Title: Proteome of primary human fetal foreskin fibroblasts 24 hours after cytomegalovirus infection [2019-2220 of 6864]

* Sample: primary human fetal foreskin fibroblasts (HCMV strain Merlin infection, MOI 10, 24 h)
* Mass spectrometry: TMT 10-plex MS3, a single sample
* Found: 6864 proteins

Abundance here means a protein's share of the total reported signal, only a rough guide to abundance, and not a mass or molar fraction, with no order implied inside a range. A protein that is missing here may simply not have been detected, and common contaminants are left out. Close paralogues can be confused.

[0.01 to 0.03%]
Gene,Protein id,Protein,Matched species
ABHD10,Q9NUJ1,"Palmitoyl-protein thioesterase ABHD10, mitochondrial",Homo sapiens
ABHD16A,O95870,Phosphatidylserine lipase ABHD16A,Homo sapiens
ACOT7,O00154,Cytosolic acyl coenzyme A thioester hydrolase,Homo sapiens
ADAM10,O14672,Disintegrin and metalloproteinase domain-containing protein 10,Homo sapiens
ADAM9,Q13443,Disintegrin and metalloproteinase domain-containing protein 9,Homo sapiens
ADK,P55263,Adenosine kinase,Homo sapiens
ADPGK,Q9BRR6,ADP-dependent glucokinase,Homo sapiens
ALDH3A2,P51648,Aldehyde dehydrogenase family 3 member A2,Homo sapiens
ANKFY1,Q9P2R3,Rabankyrin-5,Homo sapiens
ARPC4,P59998,Actin-related protein 2/3 complex subunit 4,Homo sapiens
ASAH1,Q13510,Acid ceramidase,Homo sapiens
ASAP1,Q9ULH1,"Arf-GAP with SH3 domain, ANK repeat and PH domain-containing protein 1",Homo sapiens
ASS1,P00966,Argininosuccinate synthase,Homo sapiens
ATIC,P31939,Bifunctional purine biosynthesis protein ATIC,Homo sapiens
ATM,Q13315,Serine-protein kinase ATM,Homo sapiens
ATP11C,Q8NB49,Phospholipid-transporting ATPase IG,Homo sapiens
ATP5IF1,Q9UII2,"ATPase inhibitor, mitochondrial",Homo sapiens
ATP5PO,P48047,"ATP synthase peripheral stalk subunit OSCP, mitochondrial",Homo sapiens
B4GALT4,O60513,"Beta-1,4-galactosyltransferase 4",Homo sapiens
BAG5,Q9UL15,BAG family molecular chaperone regulator 5,Homo sapiens
BAZ2A,Q9UIF9,Bromodomain adjacent to zinc finger domain protein 2A,Homo sapiens
BUD31,P41223,Protein BUD31 homolog,Homo sapiens
C1R,P00736,Complement C1r subcomponent,Homo sapiens
CAPG,P40121,Macrophage-capping protein,Homo sapiens
CAPNS1,P04632,Calpain small subunit 1,Homo sapiens
CBX1,P83916,Chromobox protein homolog 1,Homo sapiens
CCNH,P51946,Cyclin-H,Homo sapiens
CCPG1,Q9ULG6,Cell cycle progression protein 1,Homo sapiens
CDK13,Q14004,Cyclin-dependent kinase 13,Homo sapiens
CGGBP1,Q9UFW8,CGG triplet repeat-binding protein 1,Homo sapiens
CHAF1B,Q13112,Chromatin assembly factor 1 subunit B,Homo sapiens
CHCHD2,Q9Y6H1,Coiled-coil-helix-coiled-coil-helix domain-containing protein 2,Homo sapiens
CHD8,Q9HCK8,Chromodomain-helicase-DNA-binding protein 8,Homo sapiens
CHORDC1,Q9UHD1,Cysteine and histidine-rich domain-containing protein 1,Homo sapiens
CLCC1,Q96S66,Chloride channel CLIC-like protein 1,Homo sapiens
CNDP2,Q96KP4,Cytosolic non-specific dipeptidase,Homo sapiens
COG3,Q96JB2,Conserved oligomeric Golgi complex subunit 3,Homo sapiens
COMT,P21964,Catechol O-methyltransferase,Homo sapiens
COPS3,Q9UNS2,COP9 signalosome complex subunit 3,Homo sapiens
CORO1B,Q9BR76,Coronin-1B,Homo sapiens
CSNK1A1,P48729,Casein kinase I isoform alpha,Homo sapiens
CTPS1,P17812,CTP synthase 1,Homo sapiens
CYFIP1,Q7L576,Cytoplasmic FMR1-interacting protein 1,Homo sapiens
DBR1,Q9UK59,Lariat debranching enzyme,Homo sapiens
DCAF1,Q9Y4B6,DDB1- and CUL4-associated factor 1,Homo sapiens
DDX20,Q9UHI6,Probable ATP-dependent RNA helicase DDX20,Homo sapiens
DDX47,Q9H0S4,Probable ATP-dependent RNA helicase DDX47,Homo sapiens
DDX55,Q8NHQ9,ATP-dependent RNA helicase DDX55,Homo sapiens
DIABLO,Q9NR28,Diablo IAP-binding mitochondrial protein,Homo sapiens
DIAPH1,O60610,Protein diaphanous homolog 1,Homo sapiens
DNAJB12,Q9NXW2,DnaJ homolog subfamily B member 12,Homo sapiens
DNAJC16,Q9Y2G8,DnaJ homolog subfamily C member 16,Homo sapiens
DNASE2,O00115,Deoxyribonuclease-2-alpha,Homo sapiens
DNMBP,Q6XZF7,Dynamin-binding protein,Homo sapiens
DRG1,Q9Y295,Developmentally-regulated GTP-binding protein 1,Homo sapiens
DYNLL1,P63167,"Dynein light chain 1, cytoplasmic",Homo sapiens
EDF1,O60869,Endothelial differentiation-related factor 1,Homo sapiens
EIF2AK4,Q9P2K8,eIF-2-alpha kinase GCN2,Homo sapiens
EIF2B1,Q14232,Translation initiation factor eIF2B subunit alpha,Homo sapiens
EIF3K,Q9UBQ5,Eukaryotic translation initiation factor 3 subunit K,Homo sapiens
EIF5,P55010,Eukaryotic translation initiation factor 5,Homo sapiens
EML4,Q9HC35,Echinoderm microtubule-associated protein-like 4,Homo sapiens
ESYT2,A0FGR8,Extended synaptotagmin-2,Homo sapiens
FAHD1,Q6P587,"Oxaloacetate tautomerase FAHD1, mitochondrial",Homo sapiens
FAM118B,Q9BPY3,Protein FAM118B,Homo sapiens
FAM136A,Q96C01,Protein FAM136A,Homo sapiens
FAM50A,Q14320,Protein FAM50A,Homo sapiens
FIBP,O43427,Acidic fibroblast growth factor intracellular-binding protein,Homo sapiens
FKBP15,Q5T1M5,FK506-binding protein 15,Homo sapiens
FKBP3,Q00688,Peptidyl-prolyl cis-trans isomerase FKBP3,Homo sapiens
GAA,P10253,Lysosomal alpha-glucosidase,Homo sapiens
GLA,P06280,Alpha-galactosidase A,Homo sapiens
GLO1,Q04760,Lactoylglutathione lyase,Homo sapiens
GLT8D2,Q9H1C3,Glycosyltransferase 8 domain-containing protein 2,Homo sapiens
GNAQ,P50148,Guanine nucleotide-binding protein G(q) subunit alpha,Homo sapiens
GRWD1,Q9BQ67,Glutamate-rich WD repeat-containing protein 1,Homo sapiens
GTF2E1,P29083,General transcription factor IIE subunit 1,Homo sapiens
GULP1,Q9UBP9,PTB domain-containing engulfment adapter protein 1,Homo sapiens
H1-0,P07305,Histone H1.0,Homo sapiens
HABP4,Q5JVS0,Intracellular hyaluronan-binding protein 4,Homo sapiens
HAT1,O14929,Histone acetyltransferase type B catalytic subunit,Homo sapiens
HEXIM1,O94992,Protein HEXIM1,Homo sapiens
HINT1,P49773,Adenosine 5'-monophosphoramidase HINT1,Homo sapiens
HLA-E,P13747,"HLA class I histocompatibility antigen, alpha chain E",Homo sapiens
IDH1,O75874,Isocitrate dehydrogenase [NADP] cytoplasmic,Homo sapiens
IFIT2,P09913,Interferon-induced protein with tetratricopeptide repeats 2,Homo sapiens
INTS3,Q68E01,Integrator complex subunit 3,Homo sapiens
INTS7,Q9NVH2,Integrator complex subunit 7,Homo sapiens
KDSR,Q06136,3-ketodihydrosphingosine reductase,Homo sapiens
KPNA1,P52294,Importin subunit alpha-5,Homo sapiens
LACTB,P83111,"Serine beta-lactamase-like protein LACTB, mitochondrial",Homo sapiens
LAMA4,Q16363,Laminin subunit alpha-4,Homo sapiens
LPP,Q93052,Lipoma-preferred partner,Homo sapiens
MACO1,Q8N5G2,Macoilin,Homo sapiens
MAD1L1,Q9Y6D9,Mitotic spindle assembly checkpoint protein MAD1,Homo sapiens
MCUR1,Q96AQ8,Mitochondrial calcium uniporter regulator 1,Homo sapiens
MDC1,Q14676,Mediator of DNA damage checkpoint protein 1,Homo sapiens
MECP2,P51608,Methyl-CpG-binding protein 2,Homo sapiens
MIPEP,Q99797,Mitochondrial intermediate peptidase,Homo sapiens
MRPL1,Q9BYD6,Large ribosomal subunit protein uL1m,Homo sapiens
MRPL11,Q9Y3B7,Large ribosomal subunit protein uL11m,Homo sapiens
MRPL19,P49406,Large ribosomal subunit protein bL19m,Homo sapiens
MRPL2,Q5T653,Large ribosomal subunit protein uL2m,Homo sapiens
MRPL40,Q9NQ50,Large ribosomal subunit protein mL40,Homo sapiens
MRPL51,Q4U2R6,Large ribosomal subunit protein mL51,Homo sapiens
MRPS11,P82912,Small ribosomal subunit protein uS11m,Homo sapiens
MRPS7,Q9Y2R9,Small ribosomal subunit protein uS7m,Homo sapiens
NCBP2,P52298,Nuclear cap-binding protein subunit 2,Homo sapiens
NCOR2,Q9Y618,Nuclear receptor corepressor 2,Homo sapiens
NDUFB3,O43676,NADH dehydrogenase [ubiquinone] 1 beta subcomplex subunit 3,Homo sapiens
NEFM,P07197,Neurofilament medium polypeptide,Homo sapiens
NELFE,P18615,Negative elongation factor E,Homo sapiens
NF1,P21359,Neurofibromin,Homo sapiens
NIP7,Q9Y221,60S ribosome subunit biogenesis protein NIP7 homolog,Homo sapiens
NIT2,Q9NQR4,Omega-amidase NIT2,Homo sapiens
NSUN5,Q96P11,28S rRNA (cytosine-C(5))-methyltransferase,Homo sapiens
NUDCD1,Q96RS6,NudC domain-containing protein 1,Homo sapiens
NUDT5,Q9UKK9,ADP-sugar pyrophosphatase,Homo sapiens
NUP37,Q8NFH4,Nucleoporin Nup37,Homo sapiens
OCIAD2,Q56VL3,OCIA domain-containing protein 2,Homo sapiens
PAF1,Q8N7H5,RNA polymerase II-associated factor 1 homolog,Homo sapiens
PALS2,Q9NZW5,Protein PALS2,Homo sapiens
PARP14,Q460N5,Protein mono-ADP-ribosyltransferase PARP14,Homo sapiens
PARVA,Q9NVD7,Alpha-parvin,Homo sapiens
PCCA,P05165,"Propionyl-CoA carboxylase alpha chain, mitochondrial",Homo sapiens
PCF11,O94913,Pre-mRNA cleavage complex 2 protein Pcf11,Homo sapiens
PDP1,Q9P0J1,"[Pyruvate dehydrogenase [acetyl-transferring]]-phosphatase 1, mitochondrial",Homo sapiens
PDPK1,O15530,3-phosphoinositide-dependent protein kinase 1,Homo sapiens
PELP1,Q8IZL8,"Proline-, glutamic acid- and leucine-rich protein 1",Homo sapiens
PFDN5,Q99471,Prefoldin subunit 5,Homo sapiens
PGM2L1,Q6PCE3,"Glucose 1,6-bisphosphate synthase",Homo sapiens
PHF5A,Q7RTV0,PHD finger-like domain-containing protein 5A,Homo sapiens
PIK3C3,Q8NEB9,Phosphatidylinositol 3-kinase catalytic subunit type 3,Homo sapiens
PLD1,Q13393,Phospholipase D1,Homo sapiens
PPP1R8,Q12972,Nuclear inhibitor of protein phosphatase 1,Homo sapiens
PPP2R1B,P30154,Serine/threonine-protein phosphatase 2A 65 kDa regulatory subunit A beta isoform,Homo sapiens
PPP6R3,Q5H9R7,Serine/threonine-protein phosphatase 6 regulatory subunit 3,Homo sapiens
PRC1,O43663,Protein regulator of cytokinesis 1,Homo sapiens
PRKAR1A,P10644,cAMP-dependent protein kinase type I-alpha regulatory subunit,Homo sapiens
PSMA4,P25789,Proteasome subunit alpha type-4,Homo sapiens
PSMA5,P28066,Proteasome subunit alpha type-5,Homo sapiens
PSMB2,P49721,Proteasome subunit beta type-2,Homo sapiens
PSME2,Q9UL46,Proteasome activator complex subunit 2,Homo sapiens
RANBP6,O60518,Ran-binding protein 6,Homo sapiens
RBM12B,Q8IXT5,RNA-binding protein 12B,Homo sapiens
RBM15B,Q8NDT2,Putative RNA-binding protein 15B,Homo sapiens
RFC4,P35249,Replication factor C subunit 4,Homo sapiens
ROCK1,Q13464,Rho-associated protein kinase 1,Homo sapiens
RPF2,Q9H7B2,Ribosome production factor 2 homolog,Homo sapiens
RPS14,P62263,Small ribosomal subunit protein uS11,Homo sapiens
SCAF11,Q99590,Protein SCAF11,Homo sapiens
SCFD2,Q8WU76,Sec1 family domain-containing protein 2,Homo sapiens
SCO1,O75880,"Protein SCO1 homolog, mitochondrial",Homo sapiens
SERPINB6,P35237,Serpin B6,Homo sapiens
SERPINE1,P05121,Plasminogen activator inhibitor 1,Homo sapiens
SGCD,Q92629,Delta-sarcoglycan,Homo sapiens
SIN3A,Q96ST3,Paired amphipathic helix protein Sin3a,Homo sapiens
SLC4A7,Q9Y6M7,Sodium bicarbonate cotransporter 3,Homo sapiens
SMARCD1,Q96GM5,SWI/SNF-related matrix-associated actin-dependent regulator of chromatin subfamily D member 1,Homo sapiens
SMARCE1,Q969G3,SWI/SNF-related matrix-associated actin-dependent regulator of chromatin subfamily E member 1,Homo sapiens
SMG8,Q8ND04,Nonsense-mediated mRNA decay factor SMG8,Homo sapiens
SMNDC1,O75940,Survival of motor neuron-related-splicing factor 30,Homo sapiens
SNAP23,O00161,Synaptosomal-associated protein 23,Homo sapiens
SNX3,O60493,Sorting nexin-3,Homo sapiens
SNX6,Q9UNH7,Sorting nexin-6,Homo sapiens
SPATS2,Q86XZ4,Spermatogenesis-associated serine-rich protein 2,Homo sapiens
SPCS3,P61009,Signal peptidase complex subunit 3,Homo sapiens
SRBD1,Q8N5C6,S1 RNA-binding domain-containing protein 1,Homo sapiens
SRSF6,Q13247,Serine/arginine-rich splicing factor 6,Homo sapiens
SSR1,P43307,Translocon-associated protein subunit alpha,Homo sapiens
STAG1,Q8WVM7,Cohesin subunit SA-1,Homo sapiens
STBD1,O95210,Starch-binding domain-containing protein 1,Homo sapiens
STX5,Q13190,Syntaxin-5,Homo sapiens
TCIRG1,Q13488,V-type proton ATPase 116 kDa subunit a 3,Homo sapiens
TEX2,Q8IWB9,Testis-expressed protein 2,Homo sapiens
THYN1,Q9P016,Thymocyte nuclear protein 1,Homo sapiens
TMED5,Q9Y3A6,Transmembrane emp24 domain-containing protein 5,Homo sapiens
TOPBP1,Q92547,DNA topoisomerase 2-binding protein 1,Homo sapiens
TOX4,O94842,TOX high mobility group box family member 4,Homo sapiens
TPBG,Q13641,Trophoblast glycoprotein,Homo sapiens
TRAPPC13,A5PLN9,Trafficking protein particle complex subunit 13,Homo sapiens
TRMT1L,Q7Z2T5,tRNA (guanine(27)-N(2))-dimethyltransferase,Homo sapiens
TRNT1,Q96Q11,"CCA tRNA nucleotidyltransferase 1, mitochondrial",Homo sapiens
TSFM,P43897,"Elongation factor Ts, mitochondrial",Homo sapiens
TST,Q16762,Thiosulfate sulfurtransferase,Homo sapiens
TXNL1,O43396,Thioredoxin-like protein 1,Homo sapiens
TXNRD1,Q16881,"Thioredoxin reductase 1, cytoplasmic",Homo sapiens
UBA3,Q8TBC4,NEDD8-activating enzyme E1 catalytic subunit,Homo sapiens
UBE2S,Q16763,Ubiquitin-conjugating enzyme E2 S,Homo sapiens
UHRF1,Q96T88,E3 ubiquitin-protein ligase UHRF1,Homo sapiens
UL141,Q6RJQ3,Protein UL141,Human cytomegalovirus
UPF2,Q9HAU5,Regulator of nonsense transcripts 2,Homo sapiens
US2,F5HE05,Unique short US2 glycoprotein,Human cytomegalovirus
USP11,P51784,Ubiquitin carboxyl-terminal hydrolase 11,Homo sapiens
USP24,Q9UPU5,Ubiquitin carboxyl-terminal hydrolase 24,Homo sapiens
VPS16,Q9H269,Vacuolar protein sorting-associated protein 16 homolog,Homo sapiens
WDR18,Q9BV38,WD repeat-containing protein 18,Homo sapiens
XPC,Q01831,DNA repair protein complementing XP-C cells,Homo sapiens
XPOT,O43592,Exportin-T,Homo sapiens
YWHAB,P31946,14-3-3 protein beta/alpha,Homo sapiens
ZHX2,Q9Y6X8,Zinc fingers and homeoboxes protein 2,Homo sapiens
ZNFX1,Q9P2E3,NFX1-type zinc finger-containing protein 1,Homo sapiens